PARP1 – Poly [ADP-ribose] polymerase in Canis lupus

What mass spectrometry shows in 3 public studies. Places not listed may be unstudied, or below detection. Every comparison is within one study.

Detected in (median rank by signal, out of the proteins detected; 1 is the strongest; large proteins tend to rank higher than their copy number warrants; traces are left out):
- endothelial colony-forming cells  no. 940 of 7200 (1 study)
- SI-6 cells (Canis lupus familiaris with Influenza A virus)  no. 700 of 1300 (1 study)
- MDCK cells (Canis lupus familiaris with Influenza A virus)  no. 880 of 1300 (1 study)
- mammary tumor  no. 1300 of 2000 (1 study)